== RNA cytidine acetyltransferase (Nat10) in Rattus norvegicus [G3V752] ==

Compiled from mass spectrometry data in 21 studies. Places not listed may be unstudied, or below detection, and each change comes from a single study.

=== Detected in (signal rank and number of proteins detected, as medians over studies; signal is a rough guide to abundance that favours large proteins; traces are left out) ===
R28 cells	#420 of 4200 (1 study)
heart primordium	#560 of 7200 (1 study)
primitive heart tube	#920 of 7100 (1 study)
INS-1 cells	#980 of 5000 (1 study)
RCS cells	#860 of 3400 (1 study)
NR8383 cells	#1800 of 6000 (1 study)
astrocytes	#1600 of 3700 (1 study)
cardiomyocytes	#2000 of 5500 (1 study)
bone marrow mesenchymal stromal cells	#2500 of 7300 (1 study)
thymus	#1800 of 3800 (1 study)
INS-1E cells	#3300 of 10000 (1 study)
prostate	#2100 of 3900 (1 study)
oligodendrocyte precursor cells	#2200 of 3400 (1 study)
neurointermediate lobe of pituitary	#3300 of 7400 (2 studies, 3200 to 3400)
atrial cardiomyocytes	#2600 of 4400 (1 study)
cultured neuronal cells	#3300 of 6300 (1 study)
cortical neurons	#3200 of 4700 (1 study)
hippocampus	#4300 of 8500 (2 studies, 4000 to 4700)
spinal cord	#4500 of 7100 (1 study)

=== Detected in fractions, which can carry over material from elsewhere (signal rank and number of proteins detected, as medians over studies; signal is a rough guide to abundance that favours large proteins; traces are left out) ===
INS-1E cells, nucleus	#810 of 9300 (1 study)
INS-1E cells, membranes	#2100 of 9300 (1 study)

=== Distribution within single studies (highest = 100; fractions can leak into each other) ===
fractions of INS-1E cells: nucleus 100, membranes 18, whole 10, cytoplasm 1

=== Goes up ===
Tbx18 transduction vs GFP transduction [neonatal rat ventricular myocytes in culture]: 1.4× (n=5)

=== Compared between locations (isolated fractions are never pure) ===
cytoplasm vs total lysate [Rattus norvegicus INS-1E cells]: 12× lower (n=3)
membrane fraction vs total lysate [Rattus norvegicus INS-1E cells]: 1.5× higher (n=3)
nucleus vs total lysate [Rattus norvegicus INS-1E cells]: 9.2× higher (n=3)